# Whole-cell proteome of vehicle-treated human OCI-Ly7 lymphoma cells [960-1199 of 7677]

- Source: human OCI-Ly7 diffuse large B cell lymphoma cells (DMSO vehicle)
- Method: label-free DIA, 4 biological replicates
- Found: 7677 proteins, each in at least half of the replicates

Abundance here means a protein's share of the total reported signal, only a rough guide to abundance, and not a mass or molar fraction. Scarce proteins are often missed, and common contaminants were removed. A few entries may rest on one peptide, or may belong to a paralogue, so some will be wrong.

- NAT10 (RNA cytidine acetyltransferase) [0.014%]
- PSMD8 (26S proteasome non-ATPase regulatory subunit 8) [0.014%]
- EIF3K (Eukaryotic translation initiation factor 3 subunit K) [0.014%]
- SLC16A1 (Monocarboxylate transporter 1) [0.014%]
- GORASP2 (Golgi reassembly-stacking protein 2) [0.014%]
- NDUFB11 (NADH dehydrogenase [ubiquinone] 1 beta subcomplex subunit 11, mitochondrial) [0.014%]
- CSK (Tyrosine-protein kinase CSK) [0.014%]
- BSG (Basigin) [0.014%]
- TOMM34 (Mitochondrial import receptor subunit TOM34) [0.014%]
- SEPTIN1 (Septin-1) [0.014%]
- TYMS (Thymidylate synthase) [0.014%]
- UTP20 (Small subunit processome component 20 homolog) [0.014%]
- SLC7A5 (Large neutral amino acids transporter small subunit 1) [0.014%]
- RPL7L1 (Ribosomal protein uL30-like) [0.014%]
- EPB41L2 (Band 4.1-like protein 2) [0.014%]
- PBK (Lymphokine-activated killer T-cell-originated protein kinase) [0.014%]
- RABL6 (Rab-like protein 6) [0.014%]
- ZNF326 (DBIRD complex subunit ZNF326) [0.014%]
- POLR2E (DNA-directed RNA polymerases I, II, and III subunit RPABC1) [0.014%]
- PFKM (ATP-dependent 6-phosphofructokinase, muscle type) [0.014%]
- G6PD (Glucose-6-phosphate 1-dehydrogenase) [0.014%]
- PPP1CC (Serine/threonine-protein phosphatase PP1-gamma catalytic subunit) [0.014%]
- ADRM1 (Proteasomal ubiquitin receptor ADRM1) [0.014%]
- HEXA (Beta-hexosaminidase subunit alpha) [0.014%]
- TRMT112 (Multifunctional methyltransferase subunit TRM112-like protein) [0.014%]
- SRP68 (Signal recognition particle subunit SRP68) [0.014%]
- ZC3H15 (Zinc finger CCCH domain-containing protein 15) [0.014%]
- FKBP2 (Peptidyl-prolyl cis-trans isomerase FKBP2) [0.014%]
- GTF2B (Transcription initiation factor IIB) [0.014%]
- PIN4 (Peptidyl-prolyl cis-trans isomerase NIMA-interacting 4) [0.014%]
- SRRM1 (Serine/arginine repetitive matrix protein 1) [0.014%]
- SH3BGRL (Adapter SH3BGRL) [0.014%]
- TMED9 (Transmembrane emp24 domain-containing protein 9) [0.013%]
- DKC1 (H/ACA ribonucleoprotein complex subunit DKC1) [0.013%]
- UBE2M (NEDD8-conjugating enzyme Ubc12) [0.013%]
- DHX15 (ATP-dependent RNA helicase DHX15) [0.013%]
- PAIP2 (Polyadenylate-binding protein-interacting protein 2) [0.013%]
- USP7 (Ubiquitin carboxyl-terminal hydrolase 7) [0.013%]
- LIG1 (DNA ligase 1) [0.013%]
- SAFB (Scaffold attachment factor B1) [0.013%]
- CRLF3 (Cytokine receptor-like factor 3) [0.013%]
- CSNK2B (Casein kinase II subunit beta) [0.013%]
- NCAPG (Condensin complex subunit 3) [0.013%]
- RTCB (RNA-splicing ligase RtcB homolog) [0.013%]
- PDAP1 (28 kDa heat- and acid-stable phosphoprotein) [0.013%]
- ZNF207 (BUB3-interacting and GLEBS motif-containing protein ZNF207) [0.013%]
- RFC2 (Replication factor C subunit 2) [0.013%]
- CHCHD2/CHCHD2P9 (Coiled-coil-helix-coiled-coil-helix domain-containing protein 2) [0.013%]
- GRHPR (Glyoxylate reductase/hydroxypyruvate reductase) [0.013%]
- GNAI2/GNAI3/GNAI1 (Guanine nucleotide-binding protein G(i) subunit alpha-2) [0.013%]
- SRRM2 (Serine/arginine repetitive matrix protein 2) [0.013%]
- FKBP3 (Peptidyl-prolyl cis-trans isomerase FKBP3) [0.013%]
- DNAJB1 (DnaJ homolog subfamily B member 1) [0.013%]
- ATP6V1A (V-type proton ATPase catalytic subunit A) [0.013%]
- HMGN5 (High mobility group nucleosome-binding domain-containing protein 5) [0.013%]
- BYSL (Bystin) [0.013%]
- GCLC (Glutamate--cysteine ligase catalytic subunit) [0.013%]
- NEDD8 (Ubiquitin-like protein NEDD8) [0.013%]
- TIAL1/TIA1 (Nucleolysin TIAR) [0.013%]
- ACTA1/ACTC1 (Actin, alpha skeletal muscle) [0.013%]
- ATP5MK (ATP synthase F(0) complex subunit k, mitochondrial) [0.013%]
- SLC25A11 (Mitochondrial 2-oxoglutarate/malate carrier protein) [0.013%]
- TOMM70 (Mitochondrial import receptor subunit TOM70) [0.013%]
- LSM4 (U6 snRNA-associated Sm-like protein LSm4) [0.013%]
- DCTN2 (Dynactin subunit 2) [0.013%]
- RPL22L1 (Ribosomal protein eL22-like) [0.013%]
- RNF20 (E3 ubiquitin-protein ligase BRE1A) [0.013%]
- MAX (Protein max) [0.013%]
- PDHB (Pyruvate dehydrogenase E1 component subunit beta, mitochondrial) [0.013%]
- NUP210 (Nuclear pore membrane glycoprotein 210) [0.013%]
- SART3 (Spliceosome associated factor 3, U4/U6 recycling protein) [0.013%]
- STK4/STK3 (Serine/threonine-protein kinase 4) [0.013%]
- SRP72 (Signal recognition particle subunit SRP72) [0.013%]
- LONP1 (Lon protease homolog, mitochondrial) [0.013%]
- SEC31A (Protein transport protein Sec31A) [0.013%]
- AP2A1 (AP-2 complex subunit alpha-1) [0.013%]
- DHCR24 (Delta(24)-sterol reductase) [0.013%]
- ATP5MJ (ATP synthase F(0) complex subunit j, mitochondrial) [0.013%]
- GOLPH3 (Golgi phosphoprotein 3) [0.013%]
- ARHGEF18 (Rho guanine nucleotide exchange factor 18) [0.013%]
- CEP43 (Centrosomal protein 43) [0.013%]
- PRPF6 (Pre-mRNA-processing factor 6) [0.013%]
- MYBL2 (Myb-related protein B) [0.013%]
- RANBP2 (E3 SUMO-protein ligase RanBP2) [0.013%]
- NCKAP1L (Nck-associated protein 1-like) [0.013%]
- FAF1 (FAS-associated factor 1) [0.013%]
- IKZF1 (DNA-binding protein Ikaros) [0.013%]
- CXCR4 (C-X-C chemokine receptor type 4) [0.013%]
- SMC3 (Structural maintenance of chromosomes protein 3) [0.012%]
- SUGT1 (Protein SGT1 homolog) [0.012%]
- HSD17B4 (Peroxisomal multifunctional enzyme type 2) [0.012%]
- YTHDC1 (YTH domain-containing protein 1) [0.012%]
- SUPT5H (Transcription elongation factor SPT5) [0.012%]
- PTPRC (Receptor-type tyrosine-protein phosphatase C) [0.012%]
- NDUFS7 (NADH dehydrogenase [ubiquinone] iron-sulfur protein 7, mitochondrial) [0.012%]
- DNAJB11 (DnaJ homolog subfamily B member 11) [0.012%]
- CKAP5 (Cytoskeleton-associated protein 5) [0.012%]
- TBCB (Tubulin-folding cofactor B) [0.012%]
- BST2 (Bone marrow stromal antigen 2) [0.012%]
- SPN (Leukosialin) [0.012%]
- UBQLN4/UBQLN2/UBQLN1 (Ubiquilin-4) [0.012%]
- CBX1 (Chromobox protein homolog 1) [0.012%]
- DCUN1D1 (DCN1-like protein 1) [0.012%]
- TECR (Very-long-chain enoyl-CoA reductase) [0.012%]
- REEP5 (Receptor expression-enhancing protein 5) [0.012%]
- POLA2 (DNA polymerase alpha subunit B) [0.012%]
- TUBG1/TUBG2 (Tubulin gamma-1 chain) [0.012%]
- HIBCH (3-hydroxyisobutyryl-CoA hydrolase, mitochondrial) [0.012%]
- PES1 (Pescadillo homolog) [0.012%]
- WDR12 (Ribosome biogenesis protein WDR12) [0.012%]
- BLTP2 (Bridge-like lipid transfer protein family member 2) [0.012%]
- CAT (Catalase) [0.012%]
- CCDC47 (PAT complex subunit CCDC47) [0.012%]
- RBM25 (RNA-binding protein 25) [0.012%]
- HAUS2 (HAUS augmin-like complex subunit 2) [0.012%]
- HCFC1 (Host cell factor 1) [0.012%]
- PPM1G (Protein phosphatase 1G) [0.012%]
- ACAA2 (3-ketoacyl-CoA thiolase, mitochondrial) [0.012%]
- ILK (Scaffold protein ILK) [0.012%]
- VDAC3 (Non-selective voltage-gated ion channel VDAC3) [0.012%]
- TPP2 (Tripeptidyl-peptidase 2) [0.012%]
- LRRC47 (Leucine-rich repeat-containing protein 47) [0.012%]
- ALDH9A1 (4-trimethylaminobutyraldehyde dehydrogenase) [0.012%]
- XPO5 (Exportin-5) [0.012%]
- RPF1 (Ribosome production factor 1) [0.012%]
- PRRC2A (Protein PRRC2A) [0.012%]
- SLC29A1 (Equilibrative nucleoside transporter 1) [0.012%]
- LSM2 (U6 snRNA-associated Sm-like protein LSm2) [0.012%]
- ALOX5AP (Arachidonate 5-lipoxygenase-activating protein) [0.012%]
- COPS4 (COP9 signalosome complex subunit 4) [0.012%]
- GTPBP4 (GTP-binding protein 4) [0.012%]
- GAR1 (H/ACA ribonucleoprotein complex subunit 1) [0.012%]
- CORO7 (Coronin-7) [0.012%]
- DGKA (Diacylglycerol kinase alpha) [0.012%]
- UFC1 (Ubiquitin-fold modifier-conjugating enzyme 1) [0.012%]
- IST1 (IST1 homolog) [0.012%]
- CD22 (B-cell receptor CD22) [0.012%]
- TBC1D9B (TBC1 domain family member 9B) [0.012%]
- TSR1 (Pre-rRNA-processing protein TSR1 homolog) [0.012%]
- PALM2AKAP2 (PALM2-AKAP2 fusion protein) [0.012%]
- UBQLN1 (Ubiquilin-1) [0.012%]
- HP1BP3 (Heterochromatin protein 1-binding protein 3) [0.012%]
- CASP3 (Caspase-3) [0.012%]
- COPS3 (COP9 signalosome complex subunit 3) [0.012%]
- CCNB1 (G2/mitotic-specific cyclin-B1) [0.012%]
- UBTF (Nucleolar transcription factor 1) [0.012%]
- FKBP5 (Peptidyl-prolyl cis-trans isomerase FKBP5) [0.012%]
- LAP3 (Cytosol aminopeptidase) [0.012%]
- PRRC2C/PRRC2A/PRRC2B (Protein PRRC2C) [0.012%]
- RFC4 (Replication factor C subunit 4) [0.012%]
- PDF (Peptide deformylase, mitochondrial) [0.011%]
- USP5 (Ubiquitin carboxyl-terminal hydrolase 5) [0.011%]
- BRIX1 (Ribosome biogenesis protein BRX1 homolog) [0.011%]
- MAP4 (Microtubule-associated protein 4) [0.011%]
- UBL4A (Ubiquitin-like protein 4A) [0.011%]
- TAPBP (Tapasin) [0.011%]
- MRPL9 (Large ribosomal subunit protein bL9m) [0.011%]
- REXO2 (Oligoribonuclease, mitochondrial) [0.011%]
- SURF4 (Surfeit locus protein 4) [0.011%]
- KRI1 (Protein KRI1 homolog) [0.011%]
- RNASEH2C (Ribonuclease H2 subunit C) [0.011%]
- ATP6V1B2 (V-type proton ATPase subunit B, brain isoform) [0.011%]
- ARHGAP25 (Rho GTPase-activating protein 25) [0.011%]
- ARHGAP1 (Rho GTPase-activating protein 1) [0.011%]
- PITPNB (Phosphatidylinositol transfer protein beta isoform) [0.011%]
- SUPT4H1 (Transcription elongation factor SPT4) [0.011%]
- PABPN1 (Polyadenylate-binding protein 2) [0.011%]
- DCTN1 (Dynactin subunit 1) [0.011%]
- MCTS1/MCTS2 (Malignant T-cell-amplified sequence 1) [0.011%]
- NCF1/NCF1B (Neutrophil cytosol factor 1) [0.011%]
- EIF2B5 (Translation initiation factor eIF2B subunit epsilon) [0.011%]
- TBRG4 (FAST kinase domain-containing protein 4) [0.011%]
- WBP11 (WW domain-binding protein 11) [0.011%]
- MAPRE2 (Microtubule-associated protein RP/EB family member 2) [0.011%]
- ITGB2 (Integrin beta-2) [0.011%]
- UTP18 (U3 small nucleolar RNA-associated protein 18 homolog) [0.011%]
- PRMT5 (Protein arginine N-methyltransferase 5) [0.011%]
- CD79A (B-cell antigen receptor complex-associated protein alpha chain) [0.011%]
- BTK (Tyrosine-protein kinase BTK) [0.011%]
- PTPA (Serine/threonine-protein phosphatase 2A activator) [0.011%]
- HMGB3 (High mobility group protein B3) [0.011%]
- CLPP (ATP-dependent Clp protease proteolytic subunit, mitochondrial) [0.011%]
- LYRM7 (Complex III assembly factor LYRM7) [0.011%]
- PAFAH1B1 (Platelet-activating factor acetylhydrolase IB subunit beta) [0.011%]
- LYPLA1 (Acyl-protein thioesterase 1) [0.011%]
- LARS1 (Leucine--tRNA ligase, cytoplasmic) [0.011%]
- DDX46 (Probable ATP-dependent RNA helicase DDX46) [0.011%]
- PAFAH1B3 (Platelet-activating factor acetylhydrolase IB subunit alpha1) [0.011%]
- PGAM5 (Serine/threonine-protein phosphatase PGAM5, mitochondrial) [0.011%]
- SPCS2 (Signal peptidase complex subunit 2) [0.011%]
- KRT18/KRT16/KRT14/… (Keratin, type I cytoskeletal 18) [0.011%]
- UGDH (UDP-glucose 6-dehydrogenase) [0.011%]
- PRKAR2B/PRKAR2A (cAMP-dependent protein kinase type II-beta regulatory subunit) [0.011%]
- ETF1 (Eukaryotic peptide chain release factor subunit 1) [0.011%]
- LPXN (Leupaxin) [0.011%]
- ME2/ME3 (NAD-dependent malic enzyme, mitochondrial) [0.011%]
- GFM1 (Elongation factor G, mitochondrial) [0.011%]
- MBNL3/MBNL1 (Muscleblind-like protein 3) [0.011%]
- GGA2 (ADP-ribosylation factor-binding protein GGA2) [0.011%]
- H1-10 (Histone H1.10) [0.011%]
- IPO9 (Importin-9) [0.011%]
- LRRFIP1 (Leucine-rich repeat flightless-interacting protein 1) [0.011%]
- MYO5C (Unconventional myosin-Vc) [0.011%]
- PDS5A (Sister chromatid cohesion protein PDS5 homolog A) [0.011%]
- SMC1A (Structural maintenance of chromosomes protein 1A) [0.011%]
- CHMP2A (Charged multivesicular body protein 2a) [0.011%]
- STOML2 (Stomatin-like protein 2, mitochondrial) [0.011%]
- PSMD10 (26S proteasome non-ATPase regulatory subunit 10) [0.011%]
- POLR2H (DNA-directed RNA polymerases I, II, and III subunit RPABC3) [0.011%]
- VTA1 (Vacuolar protein sorting-associated protein VTA1 homolog) [0.011%]
- DENR (Density-regulated protein) [0.011%]
- AASDHPPT (L-aminoadipate-semialdehyde dehydrogenase-phosphopantetheinyl transferase) [0.011%]
- YY1 (Transcriptional repressor protein YY1) [0.011%]
- GLUD1 (Glutamate dehydrogenase 1, mitochondrial) [0.011%]
- TBL1XR1/TBL1X/TBL1Y (F-box-like/WD repeat-containing protein TBL1XR1) [0.011%]
- CYB5B (Cytochrome b5 type B) [0.011%]
- GRAP/GRAPL (GRB2-related adapter protein) [0.011%]
- LAMP1 (Lysosome-associated membrane glycoprotein 1) [0.011%]
- MOB3A/MOB3B (MOB kinase activator 3A) [0.011%]
- POLE3 (DNA polymerase epsilon subunit 3) [0.011%]
- SMNDC1 (Survival of motor neuron-related-splicing factor 30) [0.011%]
- ACAT1 (Acetyl-CoA acetyltransferase, mitochondrial) [0.011%]
- ARHGAP17 (Rho GTPase-activating protein 17) [0.011%]
- ERO1B (ERO1-like protein beta) [0.011%]
- ERH (Enhancer of rudimentary homolog) [0.011%]
- PYM1 (Partner of Y14 and mago) [0.01%]
- IWS1 (Protein IWS1 homolog) [0.01%]
- PRPF3 (U4/U6 small nuclear ribonucleoprotein Prp3) [0.01%]
- NAGK (N-acetyl-D-glucosamine kinase) [0.01%]
- GFPT1 (Glutamine--fructose-6-phosphate aminotransferase [isomerizing] 1) [0.01%]
- PRPF31 (U4/U6 small nuclear ribonucleoprotein Prp31) [0.01%]
- NMT1 (Glycylpeptide N-tetradecanoyltransferase 1) [0.01%]
- RRS1 (Ribosome biogenesis regulatory protein homolog) [0.01%]
- MT-ATP6 (ATP synthase F(0) complex subunit a) [0.01%]
- DNAJC19 (Mitochondrial import inner membrane translocase subunit TIM14) [0.01%]
- NCBP2/NCBP2L (Nuclear cap-binding protein subunit 2) [0.01%]
- MRPL11 (Large ribosomal subunit protein uL11m) [0.01%]
- PHAX (Phosphorylated adapter RNA export protein) [0.01%]
- NCAPD2 (Condensin complex subunit 1) [0.01%]
- PQBP1 (Polyglutamine-binding protein 1) [0.01%]